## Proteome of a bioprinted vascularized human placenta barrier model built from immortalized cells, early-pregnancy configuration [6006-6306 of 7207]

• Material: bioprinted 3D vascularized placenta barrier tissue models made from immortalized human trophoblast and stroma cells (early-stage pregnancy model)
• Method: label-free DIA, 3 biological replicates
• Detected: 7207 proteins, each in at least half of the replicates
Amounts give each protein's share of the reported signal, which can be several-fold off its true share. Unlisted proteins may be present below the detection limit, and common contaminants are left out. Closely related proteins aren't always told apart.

| gene name | name | share (ppm) | found in |
| --- | --- | --- | --- |
| DAXX | Death domain-associated protein 6 | 2.6 | 3/3 |
| WTAP | Pre-mRNA-splicing regulator WTAP | 2.6 | 3/3 |
| SUGP2 | SURP and G-patch domain-containing protein 2 | 2.6 | 3/3 |
| SVEP1 | Sushi, von Willebrand factor type A, EGF and pentraxin domain-containing protein 1 | 2.6 | 3/3 |
| PHLPP1 | PH domain leucine-rich repeat-containing protein phosphatase 1 | 2.6 | 3/3 |
| FERRY3 | Ferry endosomal RAB5 effector complex subunit 3 | 2.6 | 3/3 |
| PIK3CD | Phosphatidylinositol 4,5-bisphosphate 3-kinase catalytic subunit delta isoform | 2.6 | 3/3 |
| NEDD9 | Enhancer of filamentation 1 | 2.6 | 3/3 |
| CALCOCO1 | Calcium-binding and coiled-coil domain-containing protein 1 | 2.6 | 3/3 |
| ANGEL2 | Protein angel homolog 2 | 2.6 | 3/3 |
| DESI1 | Desumoylating isopeptidase 1 | 2.6 | 3/3 |
| RNASEL | 2-5A-dependent ribonuclease | 2.6 | 3/3 |
| PEX16 | Peroxisomal membrane protein PEX16 | 2.6 | 3/3 |
| RNASE4 | Ribonuclease 4 | 2.6 | 3/3 |
| HERC5 | E3 ISG15--protein ligase HERC5 | 2.6 | 3/3 |
| STARD13 | StAR-related lipid transfer protein 13 | 2.5 | 3/3 |
| AFF4 | AF4/FMR2 family member 4 | 2.5 | 3/3 |
| GNA14 | Guanine nucleotide-binding protein subunit alpha-14 | 2.5 | 3/3 |
| SETX | Probable helicase senataxin | 2.5 | 3/3 |
| MANSC1 | MANSC domain-containing protein 1 | 2.5 | 3/3 |
| GPR180 | Integral membrane protein GPR180 | 2.5 | 3/3 |
| STEEP1 | STING ER exit protein | 2.5 | 3/3 |
| SNF8 | Vacuolar-sorting protein SNF8 | 2.5 | 3/3 |
| TLN2 | Talin-2 | 2.5 | 3/3 |
| ENDOG | Endonuclease G, mitochondrial | 2.5 | 3/3 |
| TRPM4 | Transient receptor potential cation channel subfamily M member 4 | 2.5 | 3/3 |
| RHOD | Rho-related GTP-binding protein RhoD | 2.5 | 3/3 |
| NUS1 | Dehydrodolichyl diphosphate synthase complex subunit NUS1 | 2.5 | 3/3 |
| ADAMTS7 | A disintegrin and metalloproteinase with thrombospondin motifs 7 | 2.5 | 3/3 |
| ABI3 | ABI gene family member 3 | 2.5 | 3/3 |
| KCNN4 | Intermediate conductance calcium-activated potassium channel protein 4 | 2.5 | 3/3 |
| TIMM17A | Mitochondrial import inner membrane translocase subunit Tim17-A | 2.5 | 3/3 |
| NUDT4B | Diphosphoinositol polyphosphate phosphohydrolase NUDT4B | 2.5 | 3/3 |
| MRPL17 | Large ribosomal subunit protein bL17m | 2.5 | 3/3 |
| BRD3 | Bromodomain-containing protein 3 | 2.5 | 3/3 |
| CREG1 | Protein CREG1 | 2.5 | 3/3 |
| AGAP1 | Arf-GAP with GTPase, ANK repeat and PH domain-containing protein 1 | 2.5 | 3/3 |
| CTU1 | Cytoplasmic tRNA 2-thiolation protein 1 | 2.5 | 3/3 |
| CDH11 | Cadherin-11 | 2.5 | 3/3 |
| FMNL1 | Formin-like protein 1 | 2.5 | 3/3 |
| CLP1 | Polyribonucleotide 5'-hydroxyl-kinase Clp1 | 2.5 | 3/3 |
| ADIRF | Adipogenesis regulatory factor | 2.5 | 3/3 |
| SLC2A10 | Solute carrier family 2, facilitated glucose transporter member 10 | 2.5 | 3/3 |
| ABHD4 | (Lyso)-N-acylphosphatidylethanolamine lipase | 2.5 | 3/3 |
| KCNK1 | Potassium channel subfamily K member 1 | 2.5 | 2/3 |
| FOXK2 | Forkhead box protein K2 | 2.5 | 3/3 |
| ADCY3 | Adenylate cyclase type 3 | 2.5 | 3/3 |
| TMEM126B | Complex I assembly factor TMEM126B, mitochondrial | 2.5 | 3/3 |
| PLEKHG2 | Pleckstrin homology domain-containing family G member 2 | 2.5 | 3/3 |
| MFSD12 | Major facilitator superfamily domain-containing protein 12 | 2.5 | 3/3 |
| FEZ2 | Fasciculation and elongation protein zeta-2 | 2.5 | 3/3 |
| BRD4 | Bromodomain-containing protein 4 | 2.5 | 3/3 |
| TEX15 | Testis-expressed protein 15 | 2.5 | 3/3 |
| VEGFA | Vascular endothelial growth factor A, long form | 2.5 | 3/3 |
| MAPK12 | Mitogen-activated protein kinase 12 | 2.5 | 3/3 |
| PARP10 | Protein mono-ADP-ribosyltransferase PARP10 | 2.5 | 3/3 |
| NEMP1 | Nuclear envelope integral membrane protein 1 | 2.4 | 3/3 |
| DDX51 | ATP-dependent RNA helicase DDX51 | 2.4 | 3/3 |
| SLC30A6 | Zinc transporter 6 | 2.4 | 3/3 |
| CES2 | Cocaine esterase | 2.4 | 3/3 |
| TLE5 | TLE family member 5 | 2.4 | 3/3 |
| FAM76B | Protein FAM76B | 2.4 | 3/3 |
| TMEM14C | Transmembrane protein 14C | 2.4 | 3/3 |
| LSM4 | U6 snRNA-associated Sm-like protein LSm4 | 2.4 | 3/3 |
| SMURF2 | E3 ubiquitin-protein ligase SMURF2 | 2.4 | 3/3 |
| ILRUN | Protein ILRUN | 2.4 | 3/3 |
| PKIB | cAMP-dependent protein kinase inhibitor beta | 2.4 | 3/3 |
| GTPBP6 | Putative GTP-binding protein 6 | 2.4 | 3/3 |
| TMEM209 | Transmembrane protein 209 | 2.4 | 3/3 |
| WARS2 | Tryptophan--tRNA ligase, mitochondrial | 2.4 | 3/3 |
| CLK3 | Dual specificity protein kinase CLK3 | 2.4 | 3/3 |
| MFSD8 | Major facilitator superfamily domain-containing protein 8 | 2.4 | 3/3 |
| OXNAD1 | Oxidoreductase NAD-binding domain-containing protein 1 | 2.4 | 3/3 |
| NIPA1 | Magnesium transporter NIPA1 | 2.4 | 3/3 |
| IBTK | Inhibitor of Bruton tyrosine kinase | 2.4 | 3/3 |
| DPYS | Dihydropyrimidinase | 2.4 | 3/3 |
| FAM111B | Serine protease FAM111B | 2.4 | 3/3 |
| NOSTRIN | Nostrin | 2.4 | 3/3 |
| MAPKAPK3 | MAP kinase-activated protein kinase 3 | 2.4 | 3/3 |
| WASHC2A | WASH complex subunit 2A | 2.4 | 3/3 |
| FGFBP1 | Fibroblast growth factor-binding protein 1 | 2.4 | 3/3 |
| ZNHIT2 | Zinc finger HIT domain-containing protein 2 | 2.4 | 3/3 |
| BBX | HMG box transcription factor BBX | 2.4 | 3/3 |
| TPST1 | Protein-tyrosine sulfotransferase 1 | 2.4 | 3/3 |
| RAB38 | Ras-related protein Rab-38 | 2.4 | 3/3 |
| KRTCAP2 | Dolichyl-diphosphooligosaccharide--protein glycosyltransferase subunit KCP2 | 2.4 | 3/3 |
| RABIF | Guanine nucleotide exchange factor MSS4 | 2.4 | 3/3 |
| PPFIA3 | Liprin-alpha-3 | 2.4 | 3/3 |
| DDHD1 | Phospholipase DDHD1 | 2.4 | 3/3 |
| ADARB1 | Double-stranded RNA-specific editase 1 | 2.3 | 3/3 |
| VAMP4 | Vesicle-associated membrane protein 4 | 2.3 | 3/3 |
| TBP | TATA-box-binding protein | 2.3 | 3/3 |
| NENF | Neudesin | 2.3 | 2/3 |
| RBM42 | RNA-binding protein 42 | 2.3 | 3/3 |
| PTP4A2 | Protein tyrosine phosphatase type IVA 2 | 2.3 | 3/3 |
| PDLIM2 | PDZ and LIM domain protein 2 | 2.3 | 3/3 |
| CERS6 | Ceramide synthase 6 | 2.3 | 3/3 |
| EPN1 | Epsin-1 | 2.3 | 3/3 |
| JPH2 | Junctophilin-2 | 2.3 | 3/3 |
| NUDT9 | ADP-ribose pyrophosphatase, mitochondrial | 2.3 | 3/3 |
| GTPBP10 | GTP-binding protein 10 | 2.3 | 3/3 |
| IQGAP2 | Ras GTPase-activating-like protein IQGAP2 | 2.3 | 3/3 |
| TMEM128 | Transmembrane protein 128 | 2.3 | 3/3 |
| SLC35A3 | UDP-N-acetylglucosamine transporter | 2.3 | 3/3 |
| CXCL6 | C-X-C motif chemokine 6 | 2.3 | 3/3 |
| TAF5L | TAF5-like RNA polymerase II p300/CBP-associated factor-associated factor 65 kDa subunit 5L | 2.3 | 3/3 |
| UBE2S | Ubiquitin-conjugating enzyme E2 S | 2.3 | 3/3 |
| RAD17 | Cell cycle checkpoint protein RAD17 | 2.3 | 3/3 |
| ACTL6B | Actin-like protein 6B | 2.3 | 2/3 |
| PCBD1 | Pterin-4-alpha-carbinolamine dehydratase | 2.3 | 3/3 |
| NUDT16L1 | Tudor-interacting repair regulator protein | 2.3 | 3/3 |
| MAF1 | Repressor of RNA polymerase III transcription MAF1 homolog | 2.3 | 3/3 |
| TRIM38 | E3 ubiquitin-protein ligase TRIM38 | 2.3 | 3/3 |
| RMND5A | E3 ubiquitin-protein transferase RMND5A | 2.3 | 3/3 |
| PDCL | Phosducin-like protein | 2.3 | 3/3 |
| PLVAP | Plasmalemma vesicle-associated protein | 2.3 | 3/3 |
| PYCARD | Apoptosis-associated speck-like protein containing a CARD | 2.3 | 3/3 |
| ARID2 | AT-rich interactive domain-containing protein 2 | 2.3 | 3/3 |
| TMEM59 | Transmembrane protein 59 | 2.3 | 3/3 |
| DIPK2B | Divergent protein kinase domain 2B | 2.3 | 3/3 |
| GPX3 | Glutathione peroxidase 3 | 2.3 | 3/3 |
| OTUD6B | Deubiquitinase OTUD6B | 2.3 | 3/3 |
| DDX31 | ATP-dependent DNA helicase DDX31 | 2.3 | 2/3 |
| ANKRD44 | Serine/threonine-protein phosphatase 6 regulatory ankyrin repeat subunit B | 2.3 | 3/3 |
| GDF15 | Growth/differentiation factor 15 | 2.3 | 3/3 |
| KIF22 | Kinesin-like protein KIF22 | 2.3 | 3/3 |
| TANC2 | Protein TANC2 | 2.3 | 3/3 |
| ELAPOR1 | Endosome/lysosome-associated apoptosis and autophagy regulator 1 | 2.3 | 3/3 |
| UQCC4 | Ubiquinol-cytochrome c reductase complex assembly factor 4 | 2.3 | 3/3 |
| DIS3L | DIS3-like exonuclease 1 | 2.2 | 3/3 |
| GPN3 | GPN-loop GTPase 3 | 2.2 | 3/3 |
| FRA10AC1 | Protein FRA10AC1 | 2.2 | 3/3 |
| SUSD5 | Sushi domain-containing protein 5 | 2.2 | 3/3 |
| ST3GAL6 | Type 2 lactosamine alpha-2,3-sialyltransferase | 2.2 | 3/3 |
| ZC3H14 | Zinc finger CCCH domain-containing protein 14 | 2.2 | 3/3 |
| AHR | Aryl hydrocarbon receptor | 2.2 | 3/3 |
| EDEM2 | ER degradation-enhancing alpha-mannosidase-like protein 2 | 2.2 | 3/3 |
| PAN2 | PAN2-PAN3 deadenylation complex catalytic subunit PAN2 | 2.2 | 3/3 |
| CLEC16A | Protein CLEC16A | 2.2 | 3/3 |
| RYBP | RING1 and YY1-binding protein | 2.2 | 3/3 |
| LPIN2 | Phosphatidate phosphatase LPIN2 | 2.2 | 3/3 |
| RARRES1 | Retinoic acid receptor responder protein 1 | 2.2 | 3/3 |
| ZBTB1 | Zinc finger and BTB domain-containing protein 1 | 2.2 | 3/3 |
| BIN3 | Bridging integrator 3 | 2.2 | 3/3 |
| CACUL1 | CDK2-associated and cullin domain-containing protein 1 | 2.2 | 3/3 |
| BLTP3A | Bridge-like lipid transfer protein family member 3A | 2.2 | 3/3 |
| NSL1 | Kinetochore-associated protein NSL1 homolog | 2.2 | 3/3 |
| ERVW-1 | Syncytin-1 | 2.2 | 3/3 |
| RPAP2 | Putative RNA polymerase II subunit B1 CTD phosphatase RPAP2 | 2.2 | 3/3 |
| CREBBP | CREB-binding protein | 2.2 | 3/3 |
| BICD1 | Protein bicaudal D homolog 1 | 2.2 | 3/3 |
| UQCC3 | Ubiquinol-cytochrome-c reductase complex assembly factor 3 | 2.2 | 3/3 |
| COQ5 | 2-methoxy-6-polyprenyl-1,4-benzoquinol methylase, mitochondrial | 2.2 | 3/3 |
| ING2 | Inhibitor of growth protein 2 | 2.2 | 3/3 |
| P4HA3 | Prolyl 4-hydroxylase subunit alpha-3 | 2.2 | 3/3 |
| CLDN7 | Claudin-7 | 2.2 | 3/3 |
| MEF2D | Myocyte-specific enhancer factor 2D | 2.2 | 3/3 |
| MANEA | Glycoprotein endo-alpha-1,2-mannosidase | 2.2 | 2/3 |
| AP1S2 | AP-1 complex subunit sigma-2 | 2.2 | 3/3 |
| TIA1 | Cytotoxic granule associated RNA binding protein TIA1 | 2.2 | 3/3 |
| MTRR | Methionine synthase reductase | 2.2 | 3/3 |
| STK17B | Serine/threonine-protein kinase 17B | 2.2 | 3/3 |
| CHEK1 | Serine/threonine-protein kinase Chk1 | 2.2 | 3/3 |
| CCND1 | G1/S-specific cyclin-D1 | 2.2 | 3/3 |
| NXT1 | NTF2-related export protein 1 | 2.2 | 3/3 |
| BRF1 | Transcription factor IIIB 90 kDa subunit | 2.2 | 3/3 |
| NOP53 | Ribosome biogenesis protein NOP53 | 2.2 | 3/3 |
| IRF9 | Interferon regulatory factor 9 | 2.2 | 3/3 |
| GGNBP2 | Gametogenetin-binding protein 2 | 2.2 | 3/3 |
| LRP8 | Low-density lipoprotein receptor-related protein 8 | 2.2 | 3/3 |
| ROR1 | Inactive tyrosine-protein kinase transmembrane receptor ROR1 | 2.1 | 3/3 |
| BNIP3L | BCL2/adenovirus E1B 19 kDa protein-interacting protein 3-like | 2.1 | 3/3 |
| ATF7IP | Activating transcription factor 7-interacting protein 1 | 2.1 | 3/3 |
| MTMR3 | Phosphatidylinositol-3,5-bisphosphate 3-phosphatase MTMR3 | 2.1 | 3/3 |
| SRCAP | Helicase SRCAP | 2.1 | 2/3 |
| WDR20 | WD repeat-containing protein 20 | 2.1 | 3/3 |
| MRPL30 | Large ribosomal subunit protein uL30m | 2.1 | 3/3 |
| MED25 | Mediator of RNA polymerase II transcription subunit 25 | 2.1 | 3/3 |
| CLN3 | Battenin | 2.1 | 3/3 |
| SNX21 | Sorting nexin-21 | 2.1 | 3/3 |
| PIAS4 | E3 SUMO-protein ligase PIAS4 | 2.1 | 3/3 |
| VGLL1 | Transcription cofactor vestigial-like protein 1 | 2.1 | 3/3 |
| PHF14 | PHD finger protein 14 | 2.1 | 3/3 |
| ADCY9 | Adenylate cyclase type 9 | 2.1 | 3/3 |
| VRK3 | Serine/threonine-protein kinase VRK3 | 2.1 | 3/3 |
| FRK | Tyrosine-protein kinase FRK | 2.1 | 3/3 |
| MAP3K2 | Mitogen-activated protein kinase kinase kinase 2 | 2.1 | 3/3 |
| MICALL2 | MICAL-like protein 2 | 2.1 | 3/3 |
| ADGRG1 | Adhesion G-protein coupled receptor G1 | 2.1 | 3/3 |
| MRPL35 | Large ribosomal subunit protein bL35m | 2.1 | 3/3 |
| DONSON | Protein downstream neighbor of Son | 2.1 | 3/3 |
| KIT | Mast/stem cell growth factor receptor Kit | 2.1 | 3/3 |
| SMAP | Small acidic protein | 2.1 | 3/3 |
| B4GALT5 | Beta-1,4-galactosyltransferase 5 | 2.1 | 3/3 |
| MFSD5 | Molybdate-anion transporter | 2.1 | 3/3 |
| PEX11A | Peroxisomal membrane protein 11A | 2.1 | 3/3 |
| PEAK1 | Inactive tyrosine-protein kinase PEAK1 | 2.1 | 3/3 |
| SP1 | Transcription factor Sp1 | 2.1 | 3/3 |
| SETMAR | Histone-lysine N-methyltransferase SETMAR | 2.1 | 3/3 |
| SNCG | Gamma-synuclein | 2.1 | 3/3 |
| TRIT1 | tRNA dimethylallyltransferase | 2.1 | 3/3 |
| NT5C3B | 7-methylguanosine phosphate-specific 5'-nucleotidase | 2.1 | 2/3 |
| WWTR1 | WW domain-containing transcription regulator protein 1 | 2.1 | 3/3 |
| PHRF1 | PHD and RING finger domain-containing protein 1 | 2.1 | 3/3 |
| NFU1 | NFU1 iron-sulfur cluster scaffold homolog, mitochondrial | 2.1 | 2/3 |
| TUBA3D | Tubulin alpha-3D chain | 2.1 | 3/3 |
| PHF23 | PHD finger protein 23 | 2.1 | 3/3 |
| NHSL3 | NHS-like protein 3 | 2.1 | 3/3 |
| TBC1D7 | TBC1 domain family member 7 | 2.1 | 3/3 |
| GNPTG | N-acetylglucosamine-1-phosphotransferase subunit gamma | 2.1 | 3/3 |
| GARRE1 | Granule associated Rac and RHOG effector protein 1 | 2.1 | 3/3 |
| SLC46A3 | Lysosomal proton-coupled steroid conjugate and bile acid symporter SLC46A3 | 2.1 | 3/3 |
| RNF25 | E3 ubiquitin-protein ligase RNF25 | 2.1 | 3/3 |
| FAM219A | Protein FAM219A | 2 | 3/3 |
| MAP1LC3B2 | Microtubule-associated protein 1 light chain 3 beta 2 | 2 | 3/3 |
| STIM2 | Stromal interaction molecule 2 | 2 | 3/3 |
| SMG5 | Nonsense-mediated mRNA decay factor SMG5 | 2 | 3/3 |
| PCNT | Pericentrin | 2 | 2/3 |
| NME6 | Nucleoside diphosphate kinase 6 | 2 | 3/3 |
| SMTN | Smoothelin | 2 | 3/3 |
| RPGR | X-linked retinitis pigmentosa GTPase regulator | 2 | 3/3 |
| DEPTOR | DEP domain-containing mTOR-interacting protein | 2 | 3/3 |
| GTF2E2 | Transcription initiation factor IIE subunit beta | 2 | 3/3 |
| STEAP4 | Metalloreductase STEAP4 | 2 | 3/3 |
| ENPP4 | Bis(5'-adenosyl)-triphosphatase ENPP4 | 2 | 3/3 |
| CRADD | Death domain-containing protein CRADD | 2 | 3/3 |
| LRP10 | Low-density lipoprotein receptor-related protein 10 | 2 | 3/3 |
| SP6 | Transcription factor Sp6 | 2 | 3/3 |
| SUSD2 | Sushi domain-containing protein 2 | 2 | 3/3 |
| PGF | Placenta growth factor | 2 | 2/3 |
| APIP | Methylthioribulose-1-phosphate dehydratase | 2 | 3/3 |
| TIMM10 | Mitochondrial import inner membrane translocase subunit Tim10 | 2 | 2/3 |
| STRA6 | Receptor for retinol uptake STRA6 | 2 | 3/3 |
| STK11 | Serine/threonine-protein kinase STK11 | 2 | 3/3 |
| ARL10 | ADP-ribosylation factor-like protein 10 | 2 | 3/3 |
| POMK | Protein O-mannose kinase | 2 | 3/3 |
| SGMS1 | Phosphatidylcholine:ceramide cholinephosphotransferase 1 | 2 | 3/3 |
| ARL5B | ADP-ribosylation factor-like protein 5B | 2 | 2/3 |
| FBXO28 | F-box only protein 28 | 2 | 3/3 |
| SMAD5 | Mothers against decapentaplegic homolog 5 | 2 | 3/3 |
| PLEKHG1 | Pleckstrin homology domain-containing family G member 1 | 2 | 3/3 |
| GAB2 | GRB2-associated-binding protein 2 | 2 | 3/3 |
| SRGN | Serglycin | 2 | 3/3 |
| CA13 | Carbonic anhydrase 13 | 2 | 3/3 |
| ZFC3H1 | Zinc finger C3H1 domain-containing protein | 2 | 3/3 |
| TRAF6 | TNF receptor-associated factor 6 | 2 | 3/3 |
| IRF2BP1 | Interferon regulatory factor 2-binding protein 1 | 2 | 3/3 |
| PLCD3 | 1-phosphatidylinositol 4,5-bisphosphate phosphodiesterase delta-3 | 2 | 3/3 |
| CDC42EP4 | Cdc42 effector protein 4 | 2 | 3/3 |
| SHE | SH2 domain-containing adapter protein E | 2 | 3/3 |
| FASTKD1 | FAST kinase domain-containing protein 1, mitochondrial | 2 | 2/3 |
| SLC46A1 | Proton-coupled folate transporter | 2 | 3/3 |
| TMEM223 | Transmembrane protein 223 | 1.9 | 3/3 |
| IFT172 | Intraflagellar transport protein 172 homolog | 1.9 | 3/3 |
| ACKR3 | Atypical chemokine receptor 3 | 1.9 | 3/3 |
| MBD2 | Methyl-CpG-binding domain protein 2 | 1.9 | 3/3 |
| ACTG1 | Actin, cytoplasmic 2 | 1.9 | 3/3 |
| CCNL1 | Cyclin-L1 | 1.9 | 3/3 |
| PTK2B | Protein-tyrosine kinase 2-beta | 1.9 | 3/3 |
| CHML | Rab proteins geranylgeranyltransferase component A 2 | 1.9 | 3/3 |
| PPP2R2D | Serine/threonine-protein phosphatase 2A 55 kDa regulatory subunit B delta isoform | 1.9 | 3/3 |
| ACVRL1 | Activin receptor type-1-like | 1.9 | 3/3 |
| PPP1R10 | Serine/threonine-protein phosphatase 1 regulatory subunit 10 | 1.9 | 3/3 |
| MPHOSPH6 | M-phase phosphoprotein 6 | 1.9 | 2/3 |
| CDK5RAP2 | CDK5 regulatory subunit-associated protein 2 | 1.9 | 3/3 |
| UPRT | Uracil phosphoribosyltransferase homolog | 1.9 | 3/3 |
| CDKN2A | Cyclin-dependent kinase inhibitor 2A | 1.9 | 3/3 |
| MYL9 | Myosin regulatory light polypeptide 9 | 1.9 | 2/3 |
| NARF | Nuclear prelamin A recognition factor | 1.9 | 3/3 |
| ATAT1 | Alpha-tubulin N-acetyltransferase 1 | 1.9 | 3/3 |
| ERBB2 | Receptor tyrosine-protein kinase erbB-2 | 1.9 | 3/3 |
| PRAG1 | Inactive tyrosine-protein kinase PRAG1 | 1.9 | 3/3 |
| PPTC7 | Protein phosphatase PTC7 homolog | 1.9 | 3/3 |
| FAM43A | Protein FAM43A | 1.9 | 3/3 |
| TECPR2 | Tectonin beta-propeller repeat-containing protein 2 | 1.9 | 3/3 |
| ZFP91 | E3 ubiquitin-protein ligase ZFP91 | 1.9 | 3/3 |
| NUDT18 | 8-oxo-dGDP phosphatase NUDT18 | 1.9 | 3/3 |
| RAP2A | Ras-related protein Rap-2a | 1.9 | 3/3 |
| ASRGL1 | Isoaspartyl peptidase/L-asparaginase | 1.9 | 3/3 |
| IL6 | Interleukin-6 | 1.9 | 2/3 |
| TSC22D3 | TSC22 domain family protein 3 | 1.9 | 3/3 |
| INO80 | Chromatin-remodeling ATPase INO80 | 1.9 | 3/3 |
| SLC25A51 | Mitochondrial nicotinamide adenine dinucleotide transporter SLC25A51 | 1.9 | 3/3 |
| TACC3 | Transforming acidic coiled-coil-containing protein 3 | 1.9 | 3/3 |
| ZER1 | Protein zer-1 homolog | 1.9 | 3/3 |
| CSNK1D | Casein kinase I isoform delta | 1.9 | 3/3 |
| C19orf47 | Uncharacterized protein C19orf47 | 1.9 | 3/3 |
| RNF167 | E3 ubiquitin-protein ligase RNF167 | 1.9 | 3/3 |
| SETD7 | Histone-lysine N-methyltransferase SETD7 | 1.9 | 3/3 |
| ROGDI | Protein rogdi homolog | 1.9 | 3/3 |
| PHACTR2 | Phosphatase and actin regulator 2 | 1.9 | 3/3 |
| PTCD1 | Pentatricopeptide repeat-containing protein 1, mitochondrial | 1.9 | 3/3 |
| GIGYF1 | GRB10-interacting GYF protein 1 | 1.9 | 3/3 |
| HEXIM1 | Protein HEXIM1 | 1.8 | 3/3 |
| PLEKHA8 | Pleckstrin homology domain-containing family A member 8 | 1.8 | 3/3 |
| SYNPO | Synaptopodin | 1.8 | 3/3 |
| CYP2J2 | Cytochrome P450 2J2 | 1.8 | 3/3 |
| SLC27A1 | Long-chain fatty acid transport protein 1 | 1.8 | 3/3 |
| COQ3 | Ubiquinone biosynthesis O-methyltransferase, mitochondrial | 1.8 | 3/3 |
| PER1 | Period circadian protein homolog 1 | 1.8 | 3/3 |
| PXDC1 | PX domain-containing protein 1 | 1.8 | 3/3 |